# rpsE (30S ribosomal protein S5) in Aggregatibacter aphrophilus

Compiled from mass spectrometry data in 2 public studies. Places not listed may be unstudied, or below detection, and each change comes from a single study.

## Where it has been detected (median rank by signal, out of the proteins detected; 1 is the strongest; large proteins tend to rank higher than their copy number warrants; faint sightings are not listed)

- cultured cells — #59 of 1600 (1 study)
- HGEK-16 gingival keratinocytes (Homo sapiens with Aggregatibacter aphrophilus) — #1800 of 3300 (1 study)

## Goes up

- HK83 Δhcp vs wild-type HK83, both with A. actinomycetemcomitans JP2 — immortalized human gingival keratinocyte HGEK-16 cells — 5.1-fold (n=6)
- HK83 Δtle5 Δglh vs wild-type HK83, both with A. actinomycetemcomitans JP2 — immortalized human gingival keratinocyte HGEK-16 cells — 7.9-fold (n=6)